## Mus musculus Traf3ip1 (TRAF3-interacting protein 1) [Q149C2]

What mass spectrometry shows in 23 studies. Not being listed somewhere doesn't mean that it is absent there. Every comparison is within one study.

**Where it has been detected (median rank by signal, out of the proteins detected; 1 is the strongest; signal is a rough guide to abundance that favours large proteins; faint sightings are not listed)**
  round spermatids — #1800 of 6100 (2 studies, 1400 to 2200)
  primary neurons — #2600 of 9200 (1 study)
  testis — #3200 of 7200 (4 studies, 1400 to 6100)
  alveolar type 2 cells — #2400 of 3700 (1 study)
  spermatocytes — #3800 of 7000 (1 study)
  CGR8 cells — #3700 of 6000 (1 study)
  striatum — #4400 of 8300 (2 studies, 3500 to 5300)
  NIH-3T3 cells — #4400 of 6800 (1 study)
  ML-1 cells — #4500 of 7000 (1 study)
  retina — #4900 of 7300 (1 study)
  spermatogonia — #5100 of 7300 (1 study)
  brain — #5600 of 8300 (2 studies, 4400 to 6900)

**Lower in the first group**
  testes of adult mice; Mov10l1 conditional knockout vs littermate control: 1.6× (n=5)
  testis of six-week-old male C57 mice; NHWD870 (4 mg/kg, 3 weeks) vs untreated: 1.5× (n=3)

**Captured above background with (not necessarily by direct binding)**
  streptavidin pull-downs from biotin-labelled mouse IMCD3 cells; cilia-targeted BioID2 vs BioID2 alone, both wild type: 14× (n=6, technical repeats)
  streptavidin pull-downs from mouse IMCD3 cells expressing BioID2 fusion constructs; cilia-targeted BioID2 vs BioID2 alone, in Dlg1 knockout cells: 2.8× (n=6, technical repeats)

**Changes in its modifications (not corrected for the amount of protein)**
  S295 phosphorylation (Q149C2): mouse Ba/F3 pro-B cells expressing JAK2; JAK2 V617F vs wild-type JAK2, both untreated: quantified only in WT untreated (n=4)
  S295 phosphorylation (Q149C2): mouse Ba/F3 pro-B cells expressing JAK2; EPO vs untreated, wild-type JAK2: quantified only in WT untreated (n=4)
  S316 phosphorylation (Q149C2): mouse 3T3-L1 adipocytes differentiated in culture; insulin (100 nM, 10 min) vs no insulin, in MPQ-treated cells: 3.4× higher (n=4)
  S316 phosphorylation (Q149C2): mouse 3T3-L1 adipocytes differentiated in culture; dexamethasone vs untreated, both insulin-stimulated: 2× higher (n=4)
  S316 phosphorylation (Q149C2): mouse 3T3-L1 adipocytes differentiated in culture; antimycin A vs untreated, both insulin-stimulated: 2.8× higher (n=4)
  S316 phosphorylation (Q149C2): mouse 3T3-L1 adipocytes differentiated in culture; dexamethasone vs untreated, both unstimulated: 2.7× higher (n=4)
  S316 phosphorylation (Q149C2): mouse NMuMG mammary epithelial cells stably expressing the indicated construct; Fgfr2 lacking exon 18 vs full-length Fgfr2: 1.6× higher (n=4)
  S358 phosphorylation (Q149C2): mouse NIH3T3 cell clones stably expressing human Erk1; day 3 vs day 1 after plating, Erk1 R84H: 2.2× higher (n=3)
  S409 phosphorylation (Q149C2): mouse Ba/F3 pro-B cells expressing JAK2; EPO vs untreated, wild-type JAK2: 2.7× higher (n=4)
  S409 phosphorylation (Q149C2): mouse mammary tumour cells with a conditional p38a (Mapk14) allele, SILAC-labelled cultures, phosphopeptide-enriched; p38a deletion (4-hydroxytamoxifen) vs ethanol vehicle: 1.6× lower (n=7)